## Homo sapiens ADAM29 Disintegrin and metalloproteinase domain-containing protein 29 [Q9UKF5]

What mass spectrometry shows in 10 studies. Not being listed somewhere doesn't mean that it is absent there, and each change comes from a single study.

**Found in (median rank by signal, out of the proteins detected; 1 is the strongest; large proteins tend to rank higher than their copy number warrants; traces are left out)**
* sperm  rank 1200 of 4000 (7 studies, 1100 to 2200)
* iPSC-derived cardiomyocytes  rank 3900 of 6000 (1 study)
* peripheral blood leukemia cells  rank 3900 of 5600 (1 study)

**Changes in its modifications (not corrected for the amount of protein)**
* Y54 phosphorylation (Q9UKF5): human PANC-1 pancreatic carcinoma cells | vvDD-IL2 vaccinia virus infection vs mock | 3.8x higher (n=4)